Title: PP_4283 (Transcriptional regulator, GntR family), Pseudomonas putida

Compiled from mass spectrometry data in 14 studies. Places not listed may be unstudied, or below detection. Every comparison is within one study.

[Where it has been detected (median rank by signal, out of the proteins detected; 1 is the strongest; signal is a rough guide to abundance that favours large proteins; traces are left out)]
cultured cells; #740 of 2000 (14 studies, middle half 640 to 830)

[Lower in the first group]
engineered Pseudomonas putida KT2440 strain 2162 cells | fleQ deletion vs parent strain | 1.8× (n=4)
Pseudomonas putida KT2440 engineered strain 2595 | 48 h vs 8 h in deepwell plates | 1.8× (n=3)
rhamnolipid-producing Pseudomonas putida JAG1 (KT2440 derivative) cells grown in M9 mineral medium | acetate vs glucose as sole carbon source | 1.6× (n=5)